**Glycine max LOC100793908 (Enoyl reductase (ER) domain-containing protein) [I1N5R7]**

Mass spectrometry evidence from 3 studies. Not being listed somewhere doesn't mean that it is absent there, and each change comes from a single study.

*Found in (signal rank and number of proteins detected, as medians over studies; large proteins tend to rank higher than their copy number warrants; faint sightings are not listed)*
* miso (microbial community with Glycine max); rank 200 of 1200 (1 study)
* tofu; rank 230 of 1300 (1 study)
* seed; rank 400 of 3500 (1 study)
* alternative protein food; rank 550 of 4300 (1 study)
* tempeh (microbial community with Glycine max); rank 540 of 1100 (1 study)